## Dmel\CG1344 (Uncharacterized protein, isoform A), Drosophila melanogaster [A1Z6G6]

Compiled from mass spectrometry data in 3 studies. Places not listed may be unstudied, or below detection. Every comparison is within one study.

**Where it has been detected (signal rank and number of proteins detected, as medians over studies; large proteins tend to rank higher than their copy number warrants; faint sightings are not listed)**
* prepupa [no. 3200 of 6900 (1 study)]
* larva [no. 3000 of 5100 (2 studies, 2700 to 3200)]

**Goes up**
* dissected guts of adult male Drosophila melanogaster | P. entomophila infection (16 h) vs uninfected | 1.8-fold (n=5)